**Npc1b – NPC intracellular cholesterol transporter 1 homolog 1b in Drosophila melanogaster**

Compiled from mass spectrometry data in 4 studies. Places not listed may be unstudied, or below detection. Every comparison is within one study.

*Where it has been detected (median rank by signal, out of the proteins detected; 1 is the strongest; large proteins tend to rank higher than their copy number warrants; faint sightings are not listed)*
* midgut — #740 of 2400 (1 study)
* larva — #1600 of 5100 (2 studies, 1400 to 1800)

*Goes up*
* heterozygous tim14 mutation vs mtDNA mutator alone [whole third instar Drosophila melanogaster larvae]: 3.6x (n=4)

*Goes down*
* P. entomophila infection (16 h) vs uninfected [dissected guts of adult male Drosophila melanogaster]: 2.1x (n=5)
* P. entomophila infection (16 h) vs uninfected [dissected guts of adult female Drosophila melanogaster]: 2.3x (n=5)
* POLγ exonuclease-deficient mtDNA mutator vs tamas wild-type control [whole third instar Drosophila melanogaster larvae]: 2.8x (n=4)